== F-actin-capping protein subunit alpha-2 (CAPZA2), Macaca fascicularis ==

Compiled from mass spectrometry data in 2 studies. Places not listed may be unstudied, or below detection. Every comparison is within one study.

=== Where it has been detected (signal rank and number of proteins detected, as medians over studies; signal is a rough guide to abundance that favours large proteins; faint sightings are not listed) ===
  cerebral cortex [no. 230 of 5300 (1 study)]
  spinal cord [no. 360 of 5200 (1 study)]
  liver [no. 1100 of 4300 (1 study)]